Title: Rattus norvegicus Myl4 (Myosin light chain 4)

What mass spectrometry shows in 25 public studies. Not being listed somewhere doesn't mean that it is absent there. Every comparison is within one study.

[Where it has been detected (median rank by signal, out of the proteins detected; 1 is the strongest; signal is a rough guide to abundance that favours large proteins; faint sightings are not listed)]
* left atrium  rank 51 of 5600 (1 study)
* primitive heart tube  rank 59 of 7100 (1 study)
* right atrium  rank 64 of 5700 (1 study)
* atrial cardiomyocytes  rank 110 of 4400 (1 study)
* skeletal muscle  rank 260 of 2600 (2 studies, 16 to 500)
* lung  rank 590 of 7600 (2 studies, 340 to 840)
* cardiomyocytes  rank 490 of 3500 (4 studies, 470 to 780)
* heart  rank 490 of 3200 (8 studies, middle half 220 to 1100)
* heart ventricle  rank 760 of 2100 (1 study)
* right ventricle  rank 1300 of 5300 (1 study)
* heart left ventricle  rank 1200 of 3400 (3 studies, 110 to 2300)
* cardiomyocyte-neuron co-culture  rank 1200 of 2500 (1 study)
* heart primordium  rank 2100 of 7200 (1 study)

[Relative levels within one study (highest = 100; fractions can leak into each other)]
* left atrium 100, right atrium 79, right ventricle 1, left ventricle 1
* heart 100, skeletal muscle 30, testis 1
* skeletal muscle 100, lung 1, testis 1

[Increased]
* after vs before heartbeat initiation at E10.0, in heart primordia of Wistar rat embryos at embryonic day 10.0: 1.9x (n=3)
* 1 day of differentiation vs undifferentiated myoblasts, in membrane-enriched fraction of rat L6 myoblast cell line differentiated into myotubes: 2x (n=3)
* 3 days of differentiation vs undifferentiated myoblasts, in membrane-enriched fraction of rat L6 myoblast cell line differentiated into myotubes: 3.7x (n=3)
* 7-day myotubes vs undifferentiated myoblasts, in membrane-enriched fraction of rat L6 myoblast cell line differentiated into myotubes: 5.6x (n=3)

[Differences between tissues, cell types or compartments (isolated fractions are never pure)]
* cardiac fibroblasts vs cardiomyocytes, in Rattus norvegicus: 17x lower (n=3)
* defect callus with scaffold vs contralateral bone, non-diabetic rats, 21 days, in femoral bone tissue of rats: 3x higher (n=4)
* defect callus with scaffold vs contralateral bone, diabetic rats, 21 days, in femoral bone tissue of rats: 3.2x higher (n=4)
* left atrium vs left ventricle, in heart tissue of rats: 190x higher (n=3)
* lung vs kidney, in Rattus norvegicus: quantified only in lung (n=4)
* right atrium vs right ventricle, in heart tissue of rats: 45x higher (n=3)
* skeletal muscle vs heart, in Rattus norvegicus: 2.8x lower (n=8, technical repeats)
* leg muscle vs kidney, in Rattus norvegicus: quantified only in leg muscle (n=4)
* testis vs kidney, in Rattus norvegicus: quantified only in testis (n=4)

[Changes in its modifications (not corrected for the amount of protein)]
* S33 phosphorylation (P17209): aripiprazole vs untreated, in differentiated rat L6 myotubes: 3x higher (n=4)